## ASC1, Small ribosomal subunit protein RACK1, Candida albicans

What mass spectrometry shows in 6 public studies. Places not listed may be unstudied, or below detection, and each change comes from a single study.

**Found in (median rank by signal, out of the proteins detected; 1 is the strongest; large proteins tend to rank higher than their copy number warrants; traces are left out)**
• cultured cells: rank 48 of 3600 (3 studies, 43 to 60)
• bone marrow-derived macrophages (Mus musculus with Candida albicans): rank 110 of 9300 (1 study)

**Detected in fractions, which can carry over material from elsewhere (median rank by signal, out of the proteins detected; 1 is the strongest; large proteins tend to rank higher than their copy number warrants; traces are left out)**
• biofilm, extracellular vesicles: rank 95 of 400 (1 study)
• cultured cells, mitochondria: rank 490 of 2000 (1 study)